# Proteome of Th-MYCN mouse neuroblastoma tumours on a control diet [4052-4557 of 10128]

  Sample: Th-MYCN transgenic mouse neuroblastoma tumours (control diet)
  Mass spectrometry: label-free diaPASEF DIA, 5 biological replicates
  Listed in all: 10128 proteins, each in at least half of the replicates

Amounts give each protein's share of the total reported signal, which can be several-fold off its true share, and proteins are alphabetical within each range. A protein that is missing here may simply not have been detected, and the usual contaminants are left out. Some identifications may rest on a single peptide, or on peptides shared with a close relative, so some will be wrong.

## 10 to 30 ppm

| gene | name |
| --- | --- |
| 2210418O10Rik | Predicted gene 14296 |
| 2410002F23Rik | RIKEN cDNA 2410002F23 gene |
| A2m | Alpha-2-macroglobulin-P |
| Aar2 | Protein AAR2 homolog |
| Aasdhppt | L-aminoadipate-semialdehyde dehydrogenase-phosphopantetheinyl transferase |
| Abcc1 | Multidrug resistance-associated protein 1 |
| Abcg1 | ATP-binding cassette sub-family G member 1 |
| Abhd6 | Monoacylglycerol lipase ABHD6 |
| Acp2 | Lysosomal acid phosphatase |
| Acsf2 | Medium-chain acyl-CoA ligase ACSF2, mitochondrial |
| Actg1 | Actin, cytoplasmic 2 |
| Aebp1 | Adipocyte enhancer-binding protein 1 |
| Ag2 | Uncharacterized protein C11orf96 homolog |
| Agpat2 | 1-acyl-sn-glycerol-3-phosphate acyltransferase beta |
| Ahi1 | Jouberin |
| Aif1 | Allograft inflammatory factor 1 |
| Akt1 | RAC-alpha serine/threonine-protein kinase |
| Akt3 | RAC-gamma serine/threonine-protein kinase |
| Alcam | CD166 antigen |
| Alg10b | Dol-P-Glc:Glc(2)Man(9)GlcNAc(2)-PP-Dol alpha-1,2-glucosyltransferase |
| Ankh | Mineralization regulator ANKH |
| Ankrd13a | Ankyrin repeat domain-containing protein 13A |
| Ankrd28 | Serine/threonine-protein phosphatase 6 regulatory ankyrin repeat subunit A |
| Anln | Anillin |
| Apbb1ip | Amyloid beta A4 precursor protein-binding family B member 1-interacting protein |
| Aplp2 | Amyloid beta precursor like protein 2 |
| Arf2 | ADP-ribosylation factor 2 |
| Arhgap25 | Rho GTPase-activating protein 25 |
| Arl6ip4 | ADP-ribosylation factor-like protein 6-interacting protein 4 |
| Arrb1 | Beta-arrestin-1 |
| Arvcf | Splicing regulator ARVCF |
| Ascc1 | Activating signal cointegrator 1 complex subunit 1 |
| Asf1a | Histone chaperone ASF1A |
| Asf1b | Histone chaperone ASF1B |
| Ate1 | Arginyl-tRNA--protein transferase 1 |
| Atg5 | Autophagy protein 5 |
| Atp6ap2 | Renin receptor |
| Atxn7l3b | Ataxin-7-like protein 3B |
| Bcap29 | B-cell receptor-associated protein 29 |
| Bcar1 | Breast cancer anti-estrogen resistance protein 1 |
| Bcl2l1 | Bcl-2-like protein 1 |
| Becn1 | Beclin-1 |
| Borcs5 | BLOC-1-related complex subunit 5 |
| Bphl | Serine hydrolase BPHL |
| Brap | BRCA1-associated protein |
| Brsk2 | Serine/threonine-protein kinase BRSK2 |
| Bscl2 | Seipin |
| C1qb | Complement C1q subcomponent subunit B |
| Casp7 | Caspase-7 |
| Cavin3 | Caveolae-associated protein 3 |
| Cbfa2t2 | Protein CBFA2T2 |
| Cbr4 | 3-oxoacyl-[acyl-carrier-protein] reductase |
| Cbx1 | Chromobox protein homolog 1 |
| Ccdc59 | Thyroid transcription factor 1-associated protein 26 |
| Ccdc88a | Girdin |
| Ccdc91 | Coiled-coil domain-containing protein 91 |
| Ccz1 | Vacuolar fusion protein CCZ1 homolog |
| Cd34 | Hematopoietic progenitor cell antigen CD34 |
| Cd38 | ADP-ribosyl cyclase/cyclic ADP-ribose hydrolase 1 |
| Cdc26 | Anaphase-promoting complex subunit CDC26 |
| Cdc45 | Cell division control protein 45 homolog |
| Cdca8 | Borealin |
| Cdk17 | Cyclin-dependent kinase 17 |
| Cdkn2aipnl | CDKN2AIP N-terminal-like protein |
| Cep131 | Centrosomal protein of 131 kDa |
| Cep162 | Centrosomal protein of 162 kDa |
| Cep97 | Centrosomal protein of 97 kDa |
| Cfap418 | Cilia- and flagella-associated protein 418 |
| Chd1 | Chromodomain-helicase-DNA-binding protein 1 |
| Chtf8 | Chromosome transmission fidelity protein 8 homolog |
| Chtop | Chromatin target of PRMT1 protein |
| Cisd1 | CDGSH iron-sulfur domain-containing protein 1 |
| Clp1 | Polyribonucleotide 5'-hydroxyl-kinase Clp1 |
| Clstn1 | Calsyntenin-1 |
| Cmtr1 | Cap-specific mRNA (nucleoside-2'-O-)-methyltransferase 1 |
| Cnot11 | CCR4-NOT transcription complex subunit 11 |
| Cog2 | Conserved oligomeric Golgi complex subunit 2 |
| Col5a3 | Collagen type V alpha 3 chain |
| Commd5 | COMM domain-containing protein 5 |
| Commd7 | COMM domain-containing protein 7 |
| Commd9 | COMM domain-containing protein 9 |
| Coq4 | Ubiquinone biosynthesis protein COQ4 homolog, mitochondrial |
| Coq6 | Ubiquinone biosynthesis monooxygenase COQ6, mitochondrial |
| Coq8a | Atypical kinase COQ8A, mitochondrial |
| Coro2b | Coronin-2B |
| Cox15 | Heme A synthase COX15 |
| Cpn1 | Carboxypeptidase N catalytic chain |
| Cpped1 | Serine/threonine-protein phosphatase CPPED1 |
| Cps1 | Carbamoyl-phosphate synthase [ammonia], mitochondrial |
| Cpt1a | Carnitine O-palmitoyltransferase 1, liver isoform |
| Ctdnep1 | CTD nuclear envelope phosphatase 1 |
| Ctrb1 | Chymotrypsinogen B |
| Ctse | Cathepsin E |
| Ctsh | Pro-cathepsin H |
| Ctu1 | Cytoplasmic tRNA 2-thiolation protein 1 |
| Ctu2 | Cytoplasmic tRNA 2-thiolation protein 2 |
| Cyth3 | Cytohesin-3 |
| D2hgdh | D-2-hydroxyglutarate dehydrogenase, mitochondrial |
| Dach2 | Dachshund homolog 2 |
| Dag1 | Dystroglycan 1 |
| Dapk3 | Death-associated protein kinase 3 |
| Dbr1 | Lariat debranching enzyme |
| Dcaf6 | DDB1- and CUL4-associated factor 6 |
| Dcaf8 | DDB1- and CUL4-associated factor 8 |
| Dchs1 | Protocadherin-16 |
| Dctn5 | Dynactin subunit 5 |
| Ddx3y | ATP-dependent RNA helicase DDX3Y |
| Ddx52 | Probable ATP-dependent RNA helicase DDX52 |
| Degs1 | Sphingolipid delta(4)-desaturase DES1 |
| Dennd10 | DENN domain-containing protein 10 |
| Derl1 | Derlin-1 |
| Dgcr8 | Microprocessor complex subunit DGCR8 |
| Dhrs7 | Dehydrogenase/reductase SDR family member 7 |
| Diaph3 | Protein diaphanous homolog 3 |
| Diras2 | GTP-binding protein Di-Ras2 |
| Dlg1 | Disks large homolog 1 |
| Dlg2 | Disks large homolog 2 |
| Dmd | Dystrophin |
| Dna2 | DNA replication ATP-dependent helicase/nuclease DNA2 |
| Dnajc10 | DnaJ homolog subfamily C member 10 |
| Dnajc15 | DnaJ homolog subfamily C member 15 |
| Dnajc6 | Auxilin |
| Dock4 | Dedicator of cytokinesis protein 4 |
| Dpf1 | Zinc finger protein neuro-d4 |
| Drosha | Ribonuclease 3 |
| Ecsit | Evolutionarily conserved signaling intermediate in Toll pathway, mitochondrial |
| Eef2k | Eukaryotic elongation factor 2 kinase |
| Ehmt1 | Histone-lysine N-methyltransferase EHMT1 |
| Ei24 | Etoposide-induced protein 2.4 |
| Eln | Elastin |
| Elovl4 | Very long chain fatty acid elongase 4 |
| Eml2 | Echinoderm microtubule-associated protein-like 2 |
| Eng | Endoglin |
| Ep400 | E1A-binding protein p400 |
| Ephb1 | Ephrin type-B receptor 1 |
| Ephb2 | Ephrin type-B receptor 2 |
| Eral1 | GTPase Era, mitochondrial |
| Eri1 | 3'-5' exoribonuclease 1 |
| Erlin1 | Erlin-1 |
| Etnk1 | Ethanolamine kinase 1 |
| Exoc3 | Exocyst complex component 3 |
| Exoc5 | Exocyst complex component 5 |
| Exoc7 | Exocyst complex component 7 |
| Exog | Nuclease EXOG, mitochondrial |
| Ezh2 | Histone-lysine N-methyltransferase EZH2 |
| Fahd2a | Oxaloacetate tautomerase Fahd2a, mitochondrial |
| Fam210a | Protein FAM210A |
| Farp2 | FERM, ARHGEF and pleckstrin domain-containing protein 2 |
| Fbxo30 | F-box only protein 30 |
| Fdft1 | Squalene synthase |
| Fdx2 | Ferredoxin-2, mitochondrial |
| Fhl3 | Four and a half LIM domains protein 3 |
| Fhl4 | Four and a half LIM domains 4 |
| Flot2 | Flotillin-2 |
| Fmnl1 | Formin-like protein 1 |
| Foxk2 | Forkhead box protein K2 |
| Fsd1l | FSD1-like protein |
| Gab2 | Growth factor receptor bound protein 2-associated protein 2 |
| Galnt17 | Polypeptide N-acetylgalactosaminyltransferase 17 |
| Gcc1 | GRIP and coiled-coil domain-containing protein 1 |
| Gcdh | Glutaryl-CoA dehydrogenase, mitochondrial |
| Gfm2 | Ribosome-releasing factor 2, mitochondrial |
| Gga2 | ADP-ribosylation factor-binding protein GGA2 |
| Ggt7 | Glutathione hydrolase 7 |
| Glmp | Glycosylated lysosomal membrane protein |
| Gm20671 |  |
| Golga4 | Golgin subfamily A member 4 |
| Golga5 | Golgin subfamily A member 5 |
| Golgb1 | Golgin B1 |
| Gon4l | GON-4-like protein |
| Gpat4 | Glycerol-3-phosphate acyltransferase 4 |
| Gpn1 | GPN-loop GTPase 1 |
| Gpt | Alanine aminotransferase 1 |
| Gsdmc3 | Gasdermin-C3 |
| Gsdmd | Gasdermin-D |
| Gse1 | Genetic suppressor element 1 |
| Gtf2h4 | General transcription factor IIH subunit 4 |
| Gucy1b1 | Guanylate cyclase soluble subunit beta-1 |
| H6pd | GDH/6PGL endoplasmic bifunctional protein |
| Hand2 | Heart- and neural crest derivatives-expressed protein 2 |
| Hax1 | HCLS1-associated protein X-1 |
| Heatr5b | HEAT repeat-containing protein 5B |
| Hectd4 | HECT domain E3 ubiquitin protein ligase 4 |
| Hemk2 | Methyltransferase HEMK2 |
| Herc1 | HECT-type E3 ubiquitin transferase |
| Herc2 | E3 ubiquitin-protein ligase HERC2 |
| Hmbox1 | Homeobox-containing protein 1 |
| Hmg20a | High mobility group protein 20A |
| Homer2 | Homer protein homolog 2 |
| Hsd17b7 | 3-keto-steroid reductase/17-beta-hydroxysteroid dehydrogenase 7 |
| Hsd17b8 | (3R)-3-hydroxyacyl-CoA dehydrogenase |
| Hspa12a | Heat shock 70 kDa protein 12A |
| Hspa12b | Heat shock 70 kDa protein 12B |
| Hyi | Putative hydroxypyruvate isomerase |
| Iah1 | Isoamyl acetate-hydrolyzing esterase 1 homolog |
| Icam1 | Intercellular adhesion molecule 1 |
| Ifi47 | GTP-binding protein |
| Igfbp2 | Insulin-like growth factor-binding protein 2 |
| Igfbpl1 | Insulin-like growth factor-binding protein-like 1 |
| Ighg1 | Ig gamma-1 chain C region secreted form |
| Igsf21 | Immunoglobulin superfamily member 21 |
| Ilrun | Protein ILRUN |
| Impact | Impact, RWD domain protein |
| Incenp | Inner centromere protein |
| Inpp5f | Phosphatidylinositide phosphatase SAC2 |
| IntS13 | Integrator complex subunit 13 |
| Ints14 | Integrator complex subunit 14 |
| Ints2 | Integrator complex subunit 2 |
| Ints4 | Integrator complex subunit 4 |
| Ints6 | Integrator complex subunit 6 |
| Ints6l | Integrator complex subunit 6-like |
| Ints7 | Integrator complex subunit 7 |
| Ints9 | Integrator complex subunit 9 |
| Ipo8 | Importin-8 |
| Irak3 | Interleukin-1 receptor-associated kinase 3 |
| Isg20l2 | Interferon-stimulated 20 kDa exonuclease-like 2 |
| Isy1 | Pre-mRNA-splicing factor ISY1 homolog |
| Jchain | Immunoglobulin J chain |
| Jmy | Junction-mediating and -regulatory protein |
| Katnal1 | Katanin p60 ATPase-containing subunit A-like 1 |
| Kbtbd2 | Kelch repeat and BTB domain-containing protein 2 |
| Kctd1 | BTB/POZ domain-containing protein KCTD1 |
| Kdm5c | Lysine-specific demethylase 5C |
| Kidins220 | Kinase D-interacting substrate of 220 kDa |
| Kif20a | Kinesin-like protein KIF20A |
| Kif20b | Kinesin-like protein KIF20B |
| Kifbp | KIF-binding protein |
| Klhdc2 | Kelch domain-containing protein 2 |
| Klhl8 | Kelch-like protein 8 |
| Kri1 | Protein KRI1 homolog |
| Kti12 | Protein KTI12 homolog |
| L2hgdh | L-2-hydroxyglutarate dehydrogenase, mitochondrial |
| Lactb2 | Endoribonuclease LACTB2 |
| Lama2 | Laminin subunit alpha-2 |
| Lama5 | Laminin subunit alpha-5 |
| Lamtor2 | Ragulator complex protein LAMTOR2 |
| Ldlr | Low-density lipoprotein receptor |
| Lemd3 | Inner nuclear membrane protein Man1 |
| Lgals3bp | Galectin-3-binding protein |
| Lgals9 | Galectin-9 |
| Lgalsl | Galectin-related protein |
| Llgl1 | Lethal(2) giant larvae protein homolog 1 |
| Lpl | Lipoprotein lipase |
| Lrp1 | Prolow-density lipoprotein receptor-related protein 1 |
| Lrrc41 | Leucine-rich repeat-containing protein 41 |
| Lrrc4b | Leucine-rich repeat-containing protein 4B |
| Lrrc8a | Volume-regulated anion channel subunit LRRC8A |
| Lrrfip2 | Leucine-rich repeat flightless-interacting protein 2 |
| Lss | Lanosterol synthase |
| Lyplal1 | Lysophospholipase-like protein 1 |
| Lztfl1 | Leucine zipper transcription factor-like protein 1 |
| Madd | MAP kinase-activating death domain protein |
| Man2a1 | Alpha-mannosidase 2 |
| Map4k5 | Mitogen-activated protein kinase kinase kinase kinase 5 |
| Mcfd2 | Multiple coagulation factor deficiency protein 2 homolog |
| Mcoln2 | Mucolipin-2 |
| Mea1 | Male-enhanced antigen 1 |
| Med1 | Mediator of RNA polymerase II transcription subunit 1 |
| Med17 | Mediator of RNA polymerase II transcription subunit 17 |
| Med23 | Mediator of RNA polymerase II transcription subunit 23 |
| Med30 | Mediator of RNA polymerase II transcription subunit 30 |
| Melk | Maternal embryonic leucine zipper kinase |
| Metap1 | Methionine aminopeptidase 1 |
| Mettl14 | N(6)-adenosine-methyltransferase non-catalytic subunit METTL14 |
| Mettl2 | tRNA N(3)-cytidine methyltransferase METTL2 |
| Mettl3 | N(6)-adenosine-methyltransferase catalytic subunit METTL3 |
| Mex3a | Mex3 RNA binding family member A |
| Mff | Mitochondrial fission factor |
| Mgat2 | Alpha-1,6-mannosyl-glycoprotein 2-beta-N-acetylglucosaminyltransferase |
| Mipep | Mitochondrial intermediate peptidase |
| Mlycd | Malonyl-CoA decarboxylase, mitochondrial |
| Mmab | Corrinoid adenosyltransferase MMAB |
| Mmrn2 | Multimerin-2 |
| Mospd2 | Motile sperm domain-containing protein 2 |
| Mpo | Myeloperoxidase |
| Mpz | Myelin protein P0 |
| Mrc1 | Macrophage mannose receptor 1 |
| Mre11 | Double-strand break repair protein MRE11 |
| Mrpl51 | Large ribosomal subunit protein mL51 |
| Mrps10 | Small ribosomal subunit protein uS10m |
| Mrps11 | Small ribosomal subunit protein uS11m |
| Mrps16 | Small ribosomal subunit protein bS16m |
| Mrps18a | Large ribosomal subunit protein mL66 |
| Mrrf | Ribosome-recycling factor, mitochondrial |
| Msr1 | Macrophage scavenger receptor types I and II |
| Mtcl2 | Microtubule cross-linking factor 2 |
| Mtr | Methionine synthase |
| Myadm | Myeloid-associated differentiation marker |
| Mycn | N-myc proto-oncogene protein |
| Myl3 | Myosin light chain 3 |
| Myo9b | Unconventional myosin-IXb |
| Nacad | NAC-alpha domain-containing protein 1 |
| Nbas | Neuroblastoma amplified sequence |
| Nbea | Neurobeachin |
| Ncapd3 | Condensin-2 complex subunit D3 |
| Nck2 | Cytoplasmic protein NCK2 |
| Nckipsd | NCK-interacting protein with SH3 domain |
| Ncor2 | Nuclear receptor corepressor 2 |
| Ndufa4l2 | NADH dehydrogenase [ubiquinone] 1 alpha subcomplex subunit 4-like 2 |
| Ndufv3 | NADH:ubiquinone oxidoreductase core subunit V3 |
| Nek1 | non-specific serine/threonine protein kinase |
| Nf1 | Neurofibromin |
| Nkapd1 | NKAP domain containing 1 |
| Nkrf | NF-kappa-B-repressing factor |
| Nol8 | Nucleolar protein 8 |
| Nom1 | Nucleolar MIF4G domain-containing protein 1 |
| Nopchap1 | NOP protein chaperone 1 |
| Nphp4 | Nephrocystin-4 |
| Nubp1 | Cytosolic Fe-S cluster assembly factor NUBP1 |
| Obsl1 | Obscurin-like protein 1 |
| Ogfod3 | 2-oxoglutarate and iron-dependent oxygenase domain-containing protein 3 |
| Opa3 | Optic atrophy 3 protein homolog |
| Orc4 | Origin recognition complex subunit 4 |
| Orc6 | Origin recognition complex subunit 6 |
| P01878 | Ig alpha chain C region |
| Paat | ATPase PAAT |
| Pacc1 | Proton-activated chloride channel |
| Pakap | Paralemmin A kinase anchor protein |
| Pard3 | Partitioning defective 3 homolog |
| Parp2 | Poly [ADP-ribose] polymerase 2 |
| Pcbd2 | 4a-hydroxytetrahydrobiopterin dehydratase |
| Pcm1 | Pericentriolar material 1 protein |
| Pdk1 | [Pyruvate dehydrogenase (acetyl-transferring)] kinase isozyme 1, mitochondrial |
| Pdpk1 | 3-phosphoinositide-dependent protein kinase 1 |
| Pdzd8 | PDZ domain-containing protein 8 |
| Pfn3 | Profilin-3 |
| Pglyrp2 | N-acetylmuramoyl-L-alanine amidase |
| Pi4k2a | Phosphatidylinositol 4-kinase type 2-alpha |
| Pigs | GPI-anchor transamidase component PIGS |
| Pip4k2c | Phosphatidylinositol 5-phosphate 4-kinase type-2 gamma |
| Pkp4 | Plakophilin-4 |
| Plekho2 | Pleckstrin homology domain-containing family O member 2 |
| Plgrkt | Plasminogen receptor (KT) |
| Podxl2 | Podocalyxin-like protein 2 |
| Poglut2 | Protein O-glucosyltransferase 2 |
| Pold3 | DNA polymerase delta subunit 3 |
| Polr1e | DNA-directed RNA polymerase I subunit RPA49 |
| Polr2k | DNA-directed RNA polymerases I, II, and III subunit RPABC4 |
| Pom121 | Nuclear envelope pore membrane protein POM 121 |
| Pomgnt2 | Protein O-linked-mannose beta-1,4-N-acetylglucosaminyltransferase 2 |
| Pomp | Proteasome maturation protein |
| Ppcs | Phosphopantothenate--cysteine ligase |
| Ppm1l | Protein phosphatase 1L |
| Ppp1r2 | Protein phosphatase inhibitor 2 |
| Ppp1r21 | Protein phosphatase 1 regulatory subunit 21 |
| Prkag3 | 5'-AMP-activated protein kinase subunit gamma-3 |
| Prkcd | Protein kinase C delta type |
| Prkra | Interferon-inducible double-stranded RNA-dependent protein kinase activator A |
| Psen1 | Presenilin-1 |
| Psmg4 | Proteasome assembly chaperone 4 |
| Ptar1 | Protein prenyltransferase alpha subunit repeat containing 1 |
| Ptgr1 | Prostaglandin reductase 1 |
| Ptgs1 | Prostaglandin G/H synthase 1 |
| Ptrhd1 | Putative peptidyl-tRNA hydrolase PTRHD1 |
| Pus7l | Pseudouridylate synthase PUS7L |
| Q8WUR0 | Protein C19orf12 homolog |
| Q9CWU4 | UPF0690 protein C1orf52 homolog |
| Rab24 | Ras-related protein Rab-24 |
| Rab33a | Ras-related protein Rab-33A |
| Rab4b | Ras-related protein Rab-4B |
| Rad50 | DNA repair protein RAD50 |
| Ralbp1 | RalA-binding protein 1 |
| Ralgapa1 | Ral GTPase activating protein, alpha subunit 1 |
| Ranbp10 | Ran-binding protein 10 |
| Rbbp6 | E3 ubiquitin-protein ligase RBBP6 |
| Rbm12b1 | RNA-binding protein 12B-A |
| Rbm24 | RNA-binding protein 24 |
| Rbp4 | Retinol-binding protein 4 |
| Rbp7 | Retinoid-binding protein 7 |
| Rbpj | Recombining binding protein suppressor of hairless |
| Rbx1 | E3 ubiquitin-protein ligase RBX1 |
| Rce1 | CAAX prenyl protease 2 |
| Reep1 | Receptor expression-enhancing protein |
| Rftn1 | Raftlin |
| Rhbdd1 | Rhomboid-related protein 4 |
| Rnf139 | E3 ubiquitin-protein ligase RNF139 |
| Rnf25 | E3 ubiquitin-protein ligase RNF25 |
| Romo1 | Reactive oxygen species modulator 1 |
| Rprd2 | Regulation of nuclear pre-mRNA domain-containing protein 2 |
| Rrp36 | rRNA biogenesis protein RRP36 |
| Rsl24d1 | Probable ribosome biogenesis protein RLP24 |
| Samd1 | Sterile alpha motif domain-containing protein 1 |
| Sapcd2 | Suppressor APC domain-containing protein 2 |
| Satb1 | DNA-binding protein SATB1 |
| Scamp3 | Secretory carrier-associated membrane protein 3 |
| Scamp4 | Secretory carrier-associated membrane protein 4 |
| Sccpdh | Saccharopine dehydrogenase-like oxidoreductase |
| Sdr39u1 | Epimerase family protein SDR39U1 |
| Sec16a | Protein transport protein Sec16A |
| Sec24a | Protein transport protein Sec24A |
| Sec24d | SEC24 homolog D, COPII coat complex component |
| Selenof | Selenoprotein F |
| Serpina10 | Protein Z-dependent protease inhibitor |
| Serpinf1 | Pigment epithelium-derived factor |
| Setd1a | Histone-lysine N-methyltransferase SETD1A |
| Sfrp4 | Secreted frizzled-related protein 4 |
| Sh2d3c | SH2 domain-containing protein 3C |
| Siglec12 | Sialic acid-binding Ig-like lectin 12 |
| Slbp | Histone RNA hairpin-binding protein |
| Slc12a2 | Solute carrier family 12, member 2 |
| Slc16a3 | Monocarboxylate transporter 4 |
| Slc25a51 | Mitochondrial nicotinamide adenine dinucleotide transporter SLC25A51 |
| Slc27a1 | Long-chain fatty acid transport protein 1 |
| Slc33a1 | Acetyl-coenzyme A transporter 1 |
| Slc35f6 | Solute carrier family 35 member F6 |
| Slc43a1 | Large neutral amino acids transporter small subunit 3 |
| Slc7a5 | Large neutral amino acids transporter small subunit 1 |
| Smim26 | Gene model 561, (NCBI) |
| Smpd2 | Sphingomyelin phosphodiesterase 2 |
| Smpdl3b | Acid sphingomyelinase-like phosphodiesterase 3b |
| Snf8 | Vacuolar-sorting protein SNF8 |
| Snx18 | Sorting nexin |
| Sos1 | Son of sevenless homolog 1 |
| Spats2 | Spermatogenesis-associated serine-rich protein 2 |
| Spg7 | Mitochondrial inner membrane m-AAA protease component paraplegin |
| Spryd3 | SPRY domain containing 3 |
| Srp19 | Signal recognition particle 19 kDa protein |
| Srp9 | Signal recognition particle 9 kDa protein |
| Ss18 | Protein SSXT |
| Stk10 | Serine/threonine-protein kinase 10 |
| Stx5 | Syntaxin-5 |
| Stxbp5 | Syntaxin-binding protein 5 |
| Suds3 | Sin3 histone deacetylase corepressor complex component SDS3 |
| Sugp1 | SURP and G-patch domain-containing protein 1 |
| Sun1 | SUN domain-containing protein 1 |
| Syvn1 | E3 ubiquitin-protein ligase synoviolin |
| Taok1 | Serine/threonine-protein kinase TAO1 |
| Tbc1d1 | TBC1 domain family member 1 |
| Tbc1d22a | TBC1 domain family member 22A |
| Tbc1d23 | TBC1 domain family member 23 |
| Tbc1d5 | TBC1 domain family member 5 |
| Tbcc | Tubulin-specific chaperone C |
| Tbce | Tubulin-specific chaperone E |
| Tbcel | Tubulin-specific chaperone cofactor E-like protein |
| Tcf25 | Ribosome quality control complex subunit TCF25 |
| Terf2ip | Telomeric repeat-binding factor 2-interacting protein 1 |
| Tfip11 | Tuftelin-interacting protein 11 |
| Timm29 | Mitochondrial import inner membrane translocase subunit Tim29 |
| Timm9 | Mitochondrial import inner membrane translocase subunit Tim9 |
| Tipin | TIMELESS-interacting protein |
| Tjp2 | Tight junction protein 2 |
| Tkfc | Triokinase/FMN cyclase |
| Tmeff2 | Tomoregulin-2 |
| Tmem123 | Porimin |
| Tmem132a | Transmembrane protein 132A |
| Tmem147 | BOS complex subunit TMEM147 |
| Tmem230 | Transmembrane protein 230 |
| Tmem245 | Transmembrane protein 245 |
| Tmem263 | Transmembrane protein 263 |
| Tmem94 | Transmembrane protein 94 |
| Tmod1 | Tropomodulin-1 |
| Tmt1a | Methyltransferase like 7A1 |
| Tmtc3 | Protein O-mannosyl-transferase TMTC3 |
| Tnks1bp1 | 182 kDa tankyrase-1-binding protein |
| Tnxb | Tenascin XB |
| Tox4 | TOX high mobility group box family member 4 |
| Tpx2 | Targeting protein for Xklp2 |
| Tram1 | Translocating chain-associated membrane protein 1 |
| Trappc11 | Trafficking protein particle complex subunit 11 |
| Trappc13 | Trafficking protein particle complex subunit 13 |
| Trappc2l | Trafficking protein particle complex subunit 2-like protein |
| Trim3 | Tripartite motif-containing protein 3 |
| Trmt1l | tRNA (guanine(27)-N(2))-dimethyltransferase |
| Tub | Tubby protein |
| Uap1 | UDP-N-acetylhexosamine pyrophosphorylase |
| Ube2t | Ubiquitin-conjugating enzyme E2 T |
| Ubp1 | Upstream-binding protein 1 |
| Ubqln4 | Ubiquilin-4 |
| Ubr3 | E3 ubiquitin-protein ligase UBR3 |
| Uck1 | Uridine-cytidine kinase 1 |
| Ugdh | UDP-glucose 6-dehydrogenase |
| Ugt1a9 | UDP-glucuronosyltransferase 1A9 |
| Unc119 | Protein unc-119 homolog A |
| Unc119b | Protein unc-119 homolog B |
| Unc93b1 | Protein unc-93 homolog B1 |
| Unk | RING finger protein unkempt homolog |
| Urm1 | Ubiquitin-related modifier 1 |
| Uros | Uroporphyrinogen-III synthase |
| Use1 | Vesicle transport protein USE1 |
| Usp28 | Ubiquitin carboxyl-terminal hydrolase 28 |
| Usp3 | Ubiquitin carboxyl-terminal hydrolase 3 |
| Vcpip1 | Deubiquitinating protein VCPIP1 |
| Virma | Protein virilizer homolog |
| Vma12 | Vacuolar ATPase assembly protein VMA12 |
| Vps28 | Vacuolar protein sorting-associated protein 28 homolog |
| Vps33b | Vacuolar protein sorting-associated protein 33B |
| Vps37b | Vacuolar protein sorting-associated protein 37B |
| Vps41 | Vacuolar protein sorting-associated protein 41 homolog |
| Vti1a | Vesicle transport through interaction with t-SNAREs homolog 1A |
| Wbp4 | WW domain-binding protein 4 |
| Wdr35 | WD repeat-containing protein 35 |
| Wdr70 | WD repeat-containing protein 70 |
| Xpnpep3 | Xaa-Pro aminopeptidase 3 |
| Yipf1 | Protein YIPF1 |
| Yipf4 | Protein YIPF4 |
| Ythdc2 | 3'-5' RNA helicase YTHDC2 |
| Zc3h7a | Zinc finger CCCH type containing 7 A |
| Zc3h7b | Zinc finger CCCH type containing 7B |
| Zcchc10 | Zinc finger CCHC domain-containing protein 10 |
| Zfand6 | AN1-type zinc finger protein 6 |
| Zfp408 | Zinc finger protein 408 |
| Zfp532 | Zinc finger protein 532 |
| Zfp54 | Zinc finger protein 54 |
| Zfyve28 | Lateral signaling target protein 2 homolog |
| Znf148 | Zinc finger protein 148 |
| Znf609 | Zinc finger protein 609 |